# LOC100799817 Uncharacterized protein, Glycine max [I1KYX0]

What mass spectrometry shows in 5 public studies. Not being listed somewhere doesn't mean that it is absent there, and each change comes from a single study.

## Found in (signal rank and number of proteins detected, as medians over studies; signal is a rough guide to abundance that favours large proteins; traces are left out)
- leaf; no. 360 of 1900 (3 studies, 220 to 2200)
- leaf (Glycine max with Tetranychus urticae); no. 380 of 840 (1 study)
- seed; no. 970 of 3500 (1 study)
- alternative protein food; no. 1900 of 4300 (1 study)

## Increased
- leaves of soybean plants (Glycine max); Tetranychus urticae infestation (21 days) vs not infested: 2.7-fold (n=3)